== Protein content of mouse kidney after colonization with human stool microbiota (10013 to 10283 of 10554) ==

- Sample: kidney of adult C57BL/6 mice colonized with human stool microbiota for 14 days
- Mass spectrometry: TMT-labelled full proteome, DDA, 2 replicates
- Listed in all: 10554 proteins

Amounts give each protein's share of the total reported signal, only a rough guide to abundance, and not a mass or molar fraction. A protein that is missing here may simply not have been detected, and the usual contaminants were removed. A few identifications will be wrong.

gene name,accession,amount (ppm)
Mknk2,Q8CDB0,0.6
Mlf1,Q9QWV4,0.6
Cacna1h,O88427,0.6
Rnf166,Q3U9F6,0.6
Orc3,Q9JK30,0.6
Klhl29,Q80T74,0.6
Pdgfd,Q925I7,0.6
Gemin8,Q8BHE1,0.6
Rgmb,Q7TQ33,0.6
Sbno2,Q7TNB8,0.6
Exo5,Q9CXP9,0.6
Msl3,Q9WVG9,0.59
Neu2,Q9JMH3,0.59
Rapgef5,Q8C0Q9,0.59
Tmem100,Q9CQG9,0.59
Hhex,P43120,0.59
Fam110a,Q8R184,0.59
Gal3st3,P61315,0.59
Bend7,Q8BSV3,0.59
Cfap300,Q8CC70,0.59
Scube3,Q66PY1,0.59
Ndst2,P52850,0.59
Mreg,Q6NVG5,0.59
Ctu1,Q99J10,0.59
Zmat3,O54836,0.58
B3gat1,Q9CW73,0.58
Loxl3,Q9Z175,0.58
Atp2a1,Q8R429,0.58
Colgalt2,Q6NVG7,0.58
Btk,P35991,0.58
Phc1,Q64028,0.58
Clec14a,Q8VCP9,0.58
Lrp11,Q8CB67,0.58
Atf7,Q8R0S1,0.58
Tmem59l,Q7TNI2,0.57
Zbtb17,Q60821,0.57
Mef2c,Q8CFN5,0.57
Katna1,Q9WV86,0.56
Ggnbp2,Q5SV77,0.56
Med19,Q8C1S0,0.56
Colec10,Q8CF98,0.56
Fign,Q9ERZ6,0.56
Znrf1,Q91V17,0.56
Znf654,Q9DAU9,0.56
Pik3ip1,Q7TMJ8,0.56
Det1,Q9D0A0,0.56
Rasgrp3,Q6NZH9,0.56
Cntnap3,E9PY62,0.56
Rtp3,Q5QGU6,0.56
Nrg1,Q6DR98,0.56
F8,Q06194,0.56
Kansl1,Q80TG1,0.56
Nfatc2ip,O09130,0.55
P01629,P01629,0.55
Pcsk5,Q04592,0.55
Tfdp1,Q08639,0.55
Ccdc92b,Q5SUE3,0.55
Sema3f,O88632,0.55
Cebpg,P53568,0.55
P3h3,Q8CG70,0.55
Slc17a8,Q8BFU8,0.54
Adcy4,Q91WF3,0.54
Ippk,Q6P1C1,0.54
Mphosph9,A6H5Y1,0.54
Sult1e1,P49891,0.54
Jak3,Q62137,0.54
Hyal2,O35632,0.54
Pdzd7,E9Q9W7,0.54
Alms1,Q8K4E0,0.54
Atrip,Q8BMG1,0.54
Crhr1,P35347,0.54
Ngfr,Q9Z0W1,0.54
Klhl8,P59280,0.54
Pnma3,Q8JZW8,0.53
Castor1,Q9CWQ8,0.53
Chaf1a,Q9QWF0,0.53
B4galt5,Q9JMK0,0.53
Pbx2,O35984,0.53
Crebrf,Q8CDG5,0.53
Dnaaf2,Q8BPI1,0.52
Cdk1,P11440,0.52
Gimap7,Q8R379,0.52
Gtdc1,Q8BW56,0.52
Mgat5b,Q765H6,0.52
Ephx4,Q6IE26,0.52
Gpr151,Q7TSN6,0.52
Eurl,Q9D7G4,0.52
Fzd3,Q61086,0.52
Cped1,B2RX70,0.51
Haus4,Q8BFT2,0.51
Cyp2b19,O55071,0.51
Gpn3,Q9D3W4,0.51
Fcgr1,P26151,0.51
Tfap2b,Q61313,0.51
Ddx60,E9PZQ1,0.51
Mrnip,Q9D1F5,0.51
Hps4,Q99KG7,0.51
Abi3bp,A0A338P6S8,0.51
Znhit1,Q8R331,0.5
Pabpc2,Q62029,0.5
Elmod3,Q91YP6,0.5
Kctd15,Q8K0E1,0.5
Tox2,A2A472,0.5
Hrc,G5E8J6,0.5
Kcna5,Q61762,0.5
Vangl2,Q91ZD4,0.5
Rad51d,O55230,0.5
Dyrk2,Q5U4C9,0.5
Spa17,Q62252,0.5
Ly75,Q60767,0.49
Syt16,Q7TN83,0.49
Trmt2b,Q8BQJ6,0.49
Hexim2,Q3TVI4,0.49
Klk6,Q91Y82,0.49
Slc38a7,Q8BWH0,0.49
Kcnh3,Q9WVJ0,0.49
Ints15,Q8BGA7,0.49
Dedd,Q9Z1L3,0.49
Lrp8,Q924X6,0.49
Hmgxb3,Q6AXF8,0.48
Dok4,Q99KE3,0.48
Ccdc40,Q8BI79,0.48
Rexo1,Q7TT28,0.48
Tspoap1,Q7TNF8,0.48
Nod1,Q8BHB0,0.48
Plpp6,Q9D4F2,0.48
Ino80e,D3Z3H0,0.48
Apof,Q91V80,0.48
Pot1,Q91WC1,0.48
Arhgap28,Q8BN58,0.47
Il1rapl2,Q9ERS6,0.47
Ptpro,E9Q612,0.47
Pcdhga11,Q91XY8,0.47
Znf579,Q80VM4,0.47
Tmem52b,Q0VBF2,0.47
Q3TEI4,Q3TEI4,0.47
Bahd1,Q497V6,0.46
Sp4,Q62445,0.46
B3galnt2,Q8BG28,0.46
Med26,Q7TN02,0.46
Ptp4a3,Q9D658,0.46
Ipp,P28575,0.46
Klhl5,Q6PFE1,0.46
Hipk1,O88904,0.46
Lrrc42,Q8R2U7,0.46
Ddr2,Q62371,0.46
Rp1l1,Q8CGM2,0.46
En2,P09066,0.46
Chek2,Q9Z265,0.46
Cyp4f17,G3UW78,0.46
Tspyl5,Q69ZB3,0.45
Gpatch4,Q3TFK5,0.45
Cdc42ep3,Q9CQC5,0.45
Pcdhb14,Q6PB90,0.45
Mex3c,Q05A36,0.45
Dgcr2,P98154,0.45
Jkamp,Q8BI36,0.45
Net1,Q9Z206,0.45
Prdm15,E9Q8T2,0.44
Minar1,Q8K3V7,0.44
Gm2663,F6R7E8,0.44
Cntnap5b,Q0V8T8,0.44
Brinp3,Q499E0,0.44
Fndc10,A2A9Q0,0.44
Ccdc88b,Q4QRL3,0.44
Pcdh12,O55134,0.44
Atg16l2,Q6KAU8,0.44
Rbm43,Q99J64,0.44
Dnase1l3,O55070,0.44
Rbl1,Q64701,0.44
St6galnac4,Q9R2B6,0.44
Pcdha12,Q91Y18,0.44
Pola1,P33609,0.43
Lig4,Q8BTF7,0.43
Hat1,Q8BY71,0.43
Hbegf,Q06186,0.43
Ifit3b,E9PV48,0.43
Casq1,O09165,0.42
Hectd2,Q8CDU6,0.42
Zfhx3,Q61329,0.42
Shisa4,Q8CA71,0.42
Lrp10,Q7TQH7,0.42
Ifi44,Q8BV66,0.41
Pear1,Q8VIK5,0.41
Zbtb41,Q811F1,0.41
Gcgr,Q61606,0.41
Eps8l3,Q91WL0,0.41
Cyp2b9,P12790,0.41
Nrg3,O35181,0.41
Fxyd6,Q9D164,0.41
Tbc1d30,Q69ZT9,0.41
Sox17,Q61473,0.41
Ust,Q8BUB6,0.4
Gas1,Q01721,0.4
Insc,Q3HNM7,0.4
Armc5,Q5EBP3,0.4
Crybb1,Q9WVJ5,0.4
Rnase6,Q9D244,0.4
Dok6,Q2MHE5,0.4
Adgrf1,Q8VEC3,0.4
Jarid2,Q62315,0.4
Q8BWG4,Q8BWG4,0.4
Alkbh1,P0CB42,0.4
Abtb1,Q99LJ2,0.39
Greb1l,B9EJV3,0.39
Mettl8,A2AUU0,0.39
Poli,Q6R3M4,0.39
Trim67,Q505D9,0.39
Jag1,Q9QXX0,0.39
Samd10,Q7TST3,0.39
Nr2c2ap,Q3TV70,0.39
Bhlhe40,O35185,0.38
Hcn4,O70507,0.38
Zfp623,Q9CY99,0.38
Igsf10,Q3V1M1,0.38
Upk3b,Q80YF6,0.38
Esco1,Q69Z69,0.38
Dgkk,F6UUZ3,0.38
Nol4,P60954,0.38
Ninl,Q6ZQ12,0.38
Nuak1,Q641K5,0.38
Zfp292,Q9Z2U2,0.38
Arln,Q99M08,0.38
Fdxacb1,Q3UY23,0.37
Vps37d,Q810I0,0.37
Cep83,Q9D5R3,0.37
Ccdc28b,Q8CEG5,0.37
Pla2g4c,Q64GA5,0.37
Trerf1,Q8BXJ2,0.37
Tnni2,P13412,0.37
Prxl2c,Q9D1A0,0.37
Scmh1,Q8K214,0.37
Fam118a,Q91YN1,0.37
Nr3c2,Q8VII8,0.37
Tada2b,D3Z4Z0,0.37
Tmem200a,Q8C817,0.37
Dtx4,Q6PDK8,0.36
Cldn14,Q9Z0S3,0.36
Cntn5,P68500,0.36
Taf9,Q8VI33,0.36
Gdpd3,Q99LY2,0.36
Xk,Q9QXY7,0.36
Pcdh11x,F6ZNL5,0.36
Exoc3l1,Q8BI71,0.36
Setdb2,Q8C267,0.36
Rpa3,Q9CQ71,0.36
Susd3,Q9D176,0.36
Oas3,Q8VI93,0.36
Gipc3,Q8R5M0,0.36
Ptch1,Q61115,0.36
Trpm4,Q7TN37,0.36
Tmem67,Q8BR76,0.36
Rapsn,P12672,0.35
Ccdc125,Q5U465,0.35
Slc36a2,Q8BHK3,0.35
Zdhhc13,Q9CWU2,0.35
Srrd,Q8K2M3,0.35
Rwdd3,Q8VIL2,0.35
Efhc2,Q9D485,0.35
Grin2c,Q01098,0.35
Ice1,E9Q286,0.35
Slc9a9,Q8BZ00,0.34
Fzr1,Q9R1K5,0.34
Serpinb5,P70124,0.34
Chrnb2,Q9ERK7,0.34
Slco1a4,Q9EP96,0.34
Stk40,Q7TNL3,0.34
Csl,Q80X68,0.34
Klhl17,Q6TDP3,0.34
Celf5,A0A5F8MPH2,0.33
Kmt5b,Q3U8K7,0.33